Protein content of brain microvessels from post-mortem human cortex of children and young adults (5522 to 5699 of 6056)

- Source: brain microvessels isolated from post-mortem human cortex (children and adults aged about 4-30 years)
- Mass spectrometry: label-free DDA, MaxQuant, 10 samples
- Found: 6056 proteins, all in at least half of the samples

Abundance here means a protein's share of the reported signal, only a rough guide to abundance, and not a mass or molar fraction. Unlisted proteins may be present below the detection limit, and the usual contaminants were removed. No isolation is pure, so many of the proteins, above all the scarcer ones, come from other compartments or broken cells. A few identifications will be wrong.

- NLGN2 – Neuroligin-2: 0.72 ppm, found in 6 of 10, usual location: cell membrane and postsynaptic cell membrane
- UTP18 – U3 small nucleolar RNA-associated protein 18 homolog: 0.72 ppm, found in 7 of 10, usual location: nucleus and nucleolus
- PSD – PH and SEC7 domain-containing protein 1: 0.72 ppm, found in 5 of 10, usual location: cell membrane and cell projection
- BLMH – Bleomycin hydrolase: 0.72 ppm, found in 6 of 10, usual location: cytoplasm and cytoplasmic granule
- DLGAP3 – Disks large-associated protein 3: 0.71 ppm, found in 6 of 10, usual location: cell membrane and postsynaptic density
- PPP1R10 – Serine/threonine-protein phosphatase 1 regulatory subunit 10: 0.71 ppm, found in 9 of 10, usual location: nucleus and chromosome
- SLC25A15 – Mitochondrial ornithine transporter 1: 0.71 ppm, found in 7 of 10, usual location: mitochondrion
- RIMS3 – Regulating synaptic membrane exocytosis protein 3: 0.71 ppm, found in 5 of 10, usual location: synapse
- TFE3 – Transcription factor E3: 0.71 ppm, found in 6 of 10, usual location: cytoplasm and cytosol
- FNBP1L – Formin-binding protein 1-like: 0.71 ppm, found in 7 of 10, usual location: cytoplasm and cytoskeleton
- DHTKD1 – 2-oxoadipate dehydrogenase complex component E1: 0.71 ppm, found in 8 of 10, usual location: mitochondrion
- NUBPL – Iron-sulfur cluster transfer protein NUBPL: 0.71 ppm, found in 5 of 10, usual location: mitochondrion
- PCDH10 – Protocadherin-10: 0.71 ppm, found in 6 of 10, usual location: cell membrane
- RMDN1 – Regulator of microtubule dynamics protein 1: 0.71 ppm, found in 7 of 10, usual location: cytoplasm and cytoskeleton
- UBE3A – Ubiquitin-protein ligase E3A: 0.71 ppm, found in 6 of 10, usual location: cytoplasm and nucleus
- PLA2G6 – 85/88 kDa calcium-independent phospholipase A2: 0.71 ppm, found in 6 of 10, usual location: cytoplasm and cell membrane
- LSG1 – Large subunit GTPase 1 homolog: 0.71 ppm, found in 9 of 10, usual location: cytoplasm and endoplasmic reticulum
- OSBPL6 – Oxysterol-binding protein-related protein 6: 0.71 ppm, found in 6 of 10, usual location: cytoplasm and cytosol
- PPP3CC – Serine/threonine-protein phosphatase 2B catalytic subunit gamma isoform: 0.7 ppm, found in 6 of 10, usual location: mitochondrion
- RAB29 – Ras-related protein Rab-7L1: 0.7 ppm, found in 8 of 10, usual location: cell membrane and cytoplasm
- P4HA2 – Prolyl 4-hydroxylase subunit alpha-2: 0.7 ppm, found in 5 of 10, usual location: endoplasmic reticulum
- BAZ2A – Bromodomain adjacent to zinc finger domain protein 2A: 0.7 ppm, found in 6 of 10, usual location: nucleus and nucleolus
- STK11 – Serine/threonine-protein kinase STK11: 0.7 ppm, found in 7 of 10, usual location: nucleus and cytoplasm
- SAMD9 – Sterile alpha motif domain-containing protein 9: 0.7 ppm, found in 7 of 10, usual location: cytoplasm
- SYTL2 – Synaptotagmin-like protein 2: 0.7 ppm, found in 7 of 10, usual location: cytoplasm and cell membrane
- GGCT – Gamma-glutamylcyclotransferase: 0.7 ppm, found in 6 of 10
- PDZRN3 – E3 ubiquitin-protein ligase PDZRN3: 0.7 ppm, found in 7 of 10, usual location: synapse and cytoplasm
- WIPF1 – WAS/WASL-interacting protein family member 1: 0.7 ppm, found in 7 of 10, usual location: cytoplasmic vesicle and cytoplasm
- DCAF11 – DDB1- and CUL4-associated factor 11: 0.7 ppm, found in 5 of 10
- PPP1R18 – Phostensin: 0.7 ppm, found in 5 of 10, usual location: cytoplasm and cytoskeleton
- TRIM24 – Transcription intermediary factor 1-alpha: 0.7 ppm, found in 6 of 10, usual location: nucleus and cytoplasm
- LRRC25 – Leucine-rich repeat-containing protein 25: 0.69 ppm, found in 5 of 10, usual location: membrane and cytoplasm
- CRYL1 – Lambda-crystallin homolog: 0.69 ppm, found in 5 of 10, usual location: cytoplasm
- ZFYVE19 – Abscission/NoCut checkpoint regulator: 0.69 ppm, found in 5 of 10, usual location: cytoplasm and cytoskeleton
- ARHGAP42 – Rho GTPase-activating protein 42: 0.69 ppm, found in 8 of 10
- ASCC2 – Activating signal cointegrator 1 complex subunit 2: 0.69 ppm, found in 8 of 10, usual location: nucleus
- GABRA3 – Gamma-aminobutyric acid receptor subunit alpha-3: 0.69 ppm, found in 8 of 10, usual location: postsynaptic cell membrane and cell membrane
- OGFRL1 – Opioid growth factor receptor-like protein 1: 0.69 ppm, found in 5 of 10
- STX17 – Syntaxin-17: 0.69 ppm, found in 6 of 10, usual location: endoplasmic reticulum and smooth endoplasmic reticulum membrane
- BLOC1S2 – Biogenesis of lysosome-related organelles complex 1 subunit 2: 0.68 ppm, found in 5 of 10, usual location: cytoplasm and cytoskeleton
- PTMA – Prothymosin alpha: 0.68 ppm, found in 5 of 10, usual location: nucleus
- ALG3 – Dol-P-Man:Man(5)GlcNAc(2)-PP-Dol alpha-1,3-mannosyltransferase: 0.68 ppm, found in 6 of 10, usual location: endoplasmic reticulum
- TRMT10C – tRNA methyltransferase 10 homolog C: 0.68 ppm, found in 5 of 10, usual location: mitochondrion
- WSB2 – WD repeat and SOCS box-containing protein 2: 0.68 ppm, found in 8 of 10
- DLGAP1 – Disks large-associated protein 1: 0.68 ppm, found in 5 of 10, usual location: cell membrane and postsynaptic density
- TAB2 – TGF-beta-activated kinase 1 and MAP3K7-binding protein 2: 0.68 ppm, found in 8 of 10, usual location: membrane and endosome membrane
- CERS6 – Ceramide synthase 6: 0.68 ppm, found in 5 of 10, usual location: endoplasmic reticulum
- FBXL8 – F-box/LRR-repeat protein 8: 0.68 ppm, found in 6 of 10
- SDK1 – Protein sidekick-1: 0.68 ppm, found in 7 of 10, usual location: cell membrane and synapse
- INPP1 – Inositol polyphosphate 1-phosphatase: 0.67 ppm, found in 8 of 10
- PARL – Presenilin-associated rhomboid-like protein, mitochondrial: 0.67 ppm, found in 7 of 10, usual location: mitochondrion and nucleus
- PHKG2 – Phosphorylase b kinase gamma catalytic chain, liver/testis isoform: 0.67 ppm, found in 6 of 10
- MAPK9 – Mitogen-activated protein kinase 9: 0.67 ppm, found in 5 of 10, usual location: cytoplasm and nucleus
- CDH4 – Cadherin-4: 0.67 ppm, found in 5 of 10, usual location: cell membrane
- SYBU – Syntabulin: 0.67 ppm, found in 5 of 10, usual location: cytoplasm and cytoskeleton
- ARL2BP – ADP-ribosylation factor-like protein 2-binding protein: 0.67 ppm, found in 7 of 10, usual location: cytoplasm and mitochondrion
- CHD8 – Chromodomain-helicase-DNA-binding protein 8: 0.66 ppm, found in 5 of 10, usual location: nucleus
- DNAJC9 – DnaJ homolog subfamily C member 9: 0.66 ppm, found in 5 of 10, usual location: nucleus and cytoplasm
- GMPPA – Mannose-1-phosphate guanylyltransferase regulatory subunit alpha: 0.66 ppm, found in 6 of 10, usual location: cytoplasm
- GALNS – N-acetylgalactosamine-6-sulfatase: 0.66 ppm, found in 6 of 10, usual location: lysosome
- XPOT – Exportin-T: 0.66 ppm, found in 7 of 10, usual location: nucleus and cytoplasm
- ZNF740 – Zinc finger protein 740: 0.66 ppm, found in 7 of 10, usual location: nucleus
- SCYL3 – Protein-associating with the carboxyl-terminal domain of ezrin: 0.66 ppm, found in 9 of 10, usual location: cytoplasm and Golgi
- OSBPL3 – Oxysterol-binding protein-related protein 3: 0.66 ppm, found in 6 of 10, usual location: endoplasmic reticulum and cytoplasm
- GCFC2 – Intron Large complex component GCFC2: 0.66 ppm, found in 6 of 10, usual location: nucleus and nucleoplasm
- ZNF148 – Zinc finger protein 148: 0.66 ppm, found in 8 of 10, usual location: nucleus
- PRKCI – Protein kinase C iota type: 0.65 ppm, found in 5 of 10, usual location: cytoplasm and membrane
- RIDA – 2-iminobutanoate/2-iminopropanoate deaminase: 0.65 ppm, found in 6 of 10, usual location: cytoplasm and nucleus
- KRR1 – KRR1 small subunit processome component homolog: 0.65 ppm, found in 8 of 10, usual location: nucleus and nucleolus
- AS3MT – Arsenite methyltransferase: 0.65 ppm, found in 5 of 10, usual location: cytoplasm and cytosol
- R3HCC1 – R3H and coiled-coil domain-containing protein 1: 0.65 ppm, found in 9 of 10
- PSME3 – Proteasome activator complex subunit 3: 0.65 ppm, found in 8 of 10, usual location: nucleus and cytoplasm
- CARD8 – Caspase recruitment domain-containing protein 8: 0.65 ppm, found in 5 of 10, usual location: cytoplasm and nucleus
- VANGL1 – Vang-like protein 1: 0.65 ppm, found in 6 of 10, usual location: cell membrane
- MIGA2 – Mitoguardin 2: 0.64 ppm, found in 7 of 10, usual location: mitochondrion
- FAF1 – FAS-associated factor 1: 0.64 ppm, found in 5 of 10, usual location: nucleus
- SETDB1 – Histone-lysine N-methyltransferase SETDB1: 0.64 ppm, found in 7 of 10, usual location: nucleus and cytoplasm
- ALDH1L1 – Cytosolic 10-formyltetrahydrofolate dehydrogenase: 0.64 ppm, found in 5 of 10, usual location: cytoplasm and cytosol
- CASP9 – Caspase-9: 0.64 ppm, found in 9 of 10
- GLTP – Glycolipid transfer protein: 0.64 ppm, found in 5 of 10, usual location: cytoplasm
- PYROXD2 – Pyridine nucleotide-disulfide oxidoreductase domain-containing protein 2: 0.64 ppm, found in 5 of 10, usual location: mitochondrion
- MBD2 – Methyl-CpG-binding domain protein 2: 0.64 ppm, found in 5 of 10, usual location: nucleus and chromosome
- STARD8 – StAR-related lipid transfer protein 8: 0.64 ppm, found in 6 of 10, usual location: cell junction and focal adhesion
- GFOD2 – Glucose-fructose oxidoreductase domain-containing protein 2: 0.64 ppm, found in 7 of 10, usual location: secreted and extracellular space
- MRPS35 – Small ribosomal subunit protein mS35: 0.63 ppm, found in 7 of 10, usual location: mitochondrion
- AMOTL1 – Angiomotin-like protein 1: 0.63 ppm, found in 6 of 10, usual location: cell junction and tight junction
- MOCS1 – Molybdenum cofactor biosynthesis protein 1: 0.63 ppm, found in 6 of 10
- CRTC1 – CREB-regulated transcription coactivator 1: 0.63 ppm, found in 5 of 10, usual location: cytoplasm and nucleus
- MRPL37 – Large ribosomal subunit protein mL37: 0.63 ppm, found in 5 of 10, usual location: mitochondrion
- DCAF5 – DDB1- and CUL4-associated factor 5: 0.63 ppm, found in 6 of 10
- ATG7 – Ubiquitin-like modifier-activating enzyme ATG7: 0.63 ppm, found in 6 of 10, usual location: cytoplasm and preautophagosomal structure
- MAGED4 – Melanoma-associated antigen D4: 0.62 ppm, found in 7 of 10
- HARS1 – Histidine--tRNA ligase, cytoplasmic: 0.62 ppm, found in 5 of 10, usual location: cytoplasm
- ZFYVE26 – Zinc finger FYVE domain-containing protein 26: 0.62 ppm, found in 5 of 10, usual location: cytoplasm and cytoskeleton
- PRR14 – Proline-rich protein 14: 0.62 ppm, found in 9 of 10, usual location: chromosome and nucleus
- DOCK8 – Dedicator of cytokinesis protein 8: 0.62 ppm, found in 8 of 10, usual location: cytoplasm and cell membrane
- HEBP2 – Heme-binding protein 2: 0.62 ppm, found in 5 of 10, usual location: cytoplasm and mitochondrion
- PAPSS1 – Bifunctional 3'-phosphoadenosine 5'-phosphosulfate synthase 1: 0.62 ppm, found in 5 of 10
- TTC8 – Tetratricopeptide repeat protein 8: 0.62 ppm, found in 7 of 10, usual location: cytoplasm and cytoskeleton
- IGHV3-30-5/IGHV3-30/IGHV3-23 – Immunoglobulin heavy variable 3-30-5: 0.61 ppm, found in 5 of 10, usual location: secreted and cell membrane
- NAPEPLD – N-acyl-phosphatidylethanolamine-hydrolyzing phospholipase D: 0.61 ppm, found in 7 of 10, usual location: Golgi and early endosome membrane
- PI15 – Peptidase inhibitor 15: 0.61 ppm, found in 5 of 10, usual location: secreted
- LMTK3 – Serine/threonine-protein kinase LMTK3: 0.61 ppm, found in 5 of 10, usual location: membrane and cell projection
- GABRA2 – Gamma-aminobutyric acid receptor subunit alpha-2: 0.61 ppm, found in 9 of 10, usual location: postsynaptic cell membrane and cell membrane
- ACSS3 – Acyl-CoA synthetase short-chain family member 3, mitochondrial: 0.61 ppm, found in 5 of 10, usual location: mitochondrion
- SPOCK2 – Testican-2: 0.61 ppm, found in 5 of 10, usual location: secreted and extracellular space
- DHRS13 – Dehydrogenase/reductase SDR family member 13: 0.61 ppm, found in 5 of 10, usual location: secreted
- LRFN3 – Leucine-rich repeat and fibronectin type-III domain-containing protein 3: 0.6 ppm, found in 8 of 10, usual location: cell membrane and cell projection
- RIMBP2 – RIMS-binding protein 2: 0.6 ppm, found in 6 of 10, usual location: cell membrane and synapse
- RRP1B – Ribosomal RNA processing protein 1 homolog B: 0.6 ppm, found in 7 of 10, usual location: nucleus and nucleolus
- NOB1 – RNA-binding protein NOB1: 0.6 ppm, found in 8 of 10, usual location: nucleus
- P3H3 – Prolyl 3-hydroxylase 3: 0.6 ppm, found in 7 of 10, usual location: endoplasmic reticulum
- UGGT2 – UDP-glucose:glycoprotein glucosyltransferase 2: 0.6 ppm, found in 7 of 10, usual location: endoplasmic reticulum
- PDE12 – 2',5'-phosphodiesterase 12: 0.6 ppm, found in 7 of 10, usual location: mitochondrion
- LZIC – Protein LZIC: 0.59 ppm
- RHBDD1 – Rhomboid-related protein 4: 0.59 ppm, found in 5 of 10, usual location: endoplasmic reticulum and mitochondrion
- FBXO6 – F-box only protein 6: 0.59 ppm, found in 6 of 10, usual location: cytoplasm
- EHHADH – Peroxisomal bifunctional enzyme: 0.59 ppm, found in 7 of 10, usual location: peroxisome
- ALOX5 – Polyunsaturated fatty acid 5-lipoxygenase: 0.59 ppm, found in 9 of 10, usual location: cytoplasm and nucleus
- ARFIP2 – Arfaptin-2: 0.59 ppm, found in 9 of 10, usual location: Golgi
- METTL3 – N(6)-adenosine-methyltransferase catalytic subunit METTL3: 0.59 ppm, found in 7 of 10, usual location: nucleus and cytoplasm
- STXBP2 – Syntaxin-binding protein 2: 0.59 ppm, found in 6 of 10
- PCDH9 – Protocadherin-9: 0.58 ppm, found in 7 of 10, usual location: cell membrane
- ISLR2 – Immunoglobulin superfamily containing leucine-rich repeat protein 2: 0.58 ppm, found in 7 of 10, usual location: cell membrane
- LZTS2 – Leucine zipper putative tumor suppressor 2: 0.58 ppm, found in 8 of 10, usual location: cytoplasm and cytoskeleton
- CEP135 – Centrosomal protein of 135 kDa: 0.58 ppm, found in 6 of 10, usual location: cytoplasm and cytoskeleton
- LAMP5 – Lysosome-associated membrane glycoprotein 5: 0.58 ppm, found in 5 of 10, usual location: cell membrane and cytoplasmic vesicle
- NARS2 – Asparaginyl-tRNA synthetase: 0.58 ppm, found in 6 of 10, usual location: mitochondrion
- CBX7 – Chromobox protein homolog 7: 0.58 ppm, found in 6 of 10, usual location: nucleus
- CDC123 – Translation initiation factor eIF2 assembly protein: 0.58 ppm, usual location: cytoplasm
- SLC6A6 – Sodium- and chloride-dependent taurine transporter: 0.57 ppm, found in 5 of 10, usual location: cell membrane
- WDR41 – WD repeat-containing protein 41: 0.57 ppm, found in 8 of 10, usual location: cytoplasm
- SLC23A2 – Solute carrier family 23 member 2: 0.57 ppm, found in 6 of 10, usual location: cell membrane
- PARN – Poly(A)-specific ribonuclease PARN: 0.57 ppm, found in 6 of 10, usual location: nucleus and cytoplasm
- SEC14L1 – SEC14-like protein 1: 0.57 ppm, found in 5 of 10, usual location: cytoplasm and Golgi
- CCSAP – Centriole, cilia and spindle-associated protein: 0.57 ppm, found in 5 of 10, usual location: cytoplasm and cytoskeleton
- RPF2 – Ribosome production factor 2 homolog: 0.57 ppm, found in 7 of 10, usual location: nucleus and nucleolus
- ZMYM3 – Zinc finger MYM-type protein 3: 0.57 ppm, found in 7 of 10, usual location: nucleus
- KATNB1 – Katanin p80 WD40 repeat-containing subunit B1: 0.57 ppm, usual location: cytoplasm and cytoskeleton
- EPHA2 – Ephrin type-A receptor 2: 0.57 ppm, found in 6 of 10, usual location: cell membrane and cell projection
- SEC61A2 – Protein transport protein Sec61 subunit alpha isoform 2: 0.57 ppm, found in 5 of 10, usual location: endoplasmic reticulum
- PDIA5 – Protein disulfide-isomerase A5: 0.57 ppm, found in 5 of 10, usual location: endoplasmic reticulum
- GSPT2 – Eukaryotic peptide chain release factor GTP-binding subunit ERF3B: 0.57 ppm, found in 5 of 10, usual location: cytoplasm
- BRINP1 – BMP/retinoic acid-inducible neural-specific protein 1: 0.56 ppm, found in 6 of 10, usual location: cytoplasm
- TSPYL5 – Testis-specific Y-encoded-like protein 5: 0.56 ppm, found in 7 of 10
- INTS4 – Integrator complex subunit 4: 0.56 ppm, found in 7 of 10, usual location: nucleus and cytoplasm
- CSNK1G1 – Casein kinase I isoform gamma-1: 0.56 ppm, found in 8 of 10, usual location: cytoplasm
- TBPL1 – TATA box-binding protein-like 1: 0.56 ppm, found in 6 of 10, usual location: cytoplasm and nucleus
- TACO1 – Translational activator of cytochrome c oxidase 1: 0.56 ppm, found in 5 of 10, usual location: mitochondrion
- VEGFB – Vascular endothelial growth factor B: 0.56 ppm, found in 5 of 10, usual location: secreted
- COMMD3 – COMM domain-containing protein 3: 0.55 ppm, found in 5 of 10, usual location: cytoplasm and nucleus
- CRABP1 – Cellular retinoic acid-binding protein 1: 0.55 ppm, found in 6 of 10, usual location: cytoplasm
- FHIP2B – FHF complex subunit HOOK-interacting protein 2B: 0.55 ppm, found in 7 of 10
- DCUN1D5 – DCN1-like protein 5: 0.55 ppm, found in 9 of 10, usual location: nucleus and cytoplasm
- DOCK5 – Dedicator of cytokinesis protein 5: 0.55 ppm, found in 6 of 10, usual location: cytoplasm and cell membrane
- MRPL19 – Large ribosomal subunit protein bL19m: 0.55 ppm, found in 8 of 10, usual location: mitochondrion
- TMLHE – Trimethyllysine dioxygenase, mitochondrial: 0.55 ppm, found in 5 of 10, usual location: mitochondrion
- TGFB1 – Transforming growth factor beta-1 proprotein: 0.55 ppm, found in 7 of 10, usual location: secreted and extracellular space
- PPP1R3G – Protein phosphatase 1 regulatory subunit 3G: 0.55 ppm, found in 5 of 10
- SLC25A19 – Mitochondrial thiamine pyrophosphate carrier: 0.54 ppm, found in 9 of 10, usual location: mitochondrion
- INTS7 – Integrator complex subunit 7: 0.54 ppm, found in 5 of 10, usual location: nucleus and chromosome
- ST3GAL6 – Type 2 lactosamine alpha-2,3-sialyltransferase: 0.54 ppm, found in 7 of 10, usual location: Golgi
- SUGP1 – SURP and G-patch domain-containing protein 1: 0.54 ppm, found in 6 of 10, usual location: nucleus
- KIF13A – Kinesin-like protein KIF13A: 0.54 ppm, found in 8 of 10, usual location: cytoplasm and cytoskeleton
- ASPHD2 – Aspartate beta-hydroxylase domain-containing protein 2: 0.54 ppm, found in 6 of 10, usual location: membrane
- UTP3 – Something about silencing protein 10: 0.54 ppm, found in 8 of 10, usual location: nucleus and nucleolus
- CENPC – Centromere protein C: 0.54 ppm, found in 6 of 10, usual location: nucleus and chromosome
- RASSF8 – Ras association domain-containing protein 8: 0.54 ppm, found in 6 of 10
- SMPDL3B – Acid sphingomyelinase-like phosphodiesterase 3b: 0.53 ppm, found in 5 of 10, usual location: secreted and cell membrane
- RASSF2 – Ras association domain-containing protein 2: 0.53 ppm, found in 5 of 10, usual location: nucleus and cytoplasm
- CCNK – Cyclin-K: 0.53 ppm, found in 8 of 10, usual location: nucleus
- CLUH – Clustered mitochondria protein homolog: 0.53 ppm, found in 7 of 10, usual location: cytoplasm and cytoplasmic granule
- RASA2 – Ras GTPase-activating protein 2: 0.53 ppm, found in 5 of 10, usual location: cytoplasm and perinuclear region
- MMAA – Methylmalonic aciduria type A protein, mitochondrial: 0.53 ppm, found in 7 of 10, usual location: mitochondrion and cytoplasm
- MYO10 – Unconventional myosin-X: 0.53 ppm, found in 7 of 10, usual location: cytoplasm and cytosol
- BRINP2 – BMP/retinoic acid-inducible neural-specific protein 2: 0.53 ppm, found in 7 of 10, usual location: secreted
- MTA3 – Metastasis-associated protein MTA3: 0.53 ppm, found in 9 of 10, usual location: nucleus and cytoplasm
- GNPDA1 – Glucosamine-6-phosphate deaminase 1: 0.53 ppm, found in 9 of 10, usual location: cytoplasm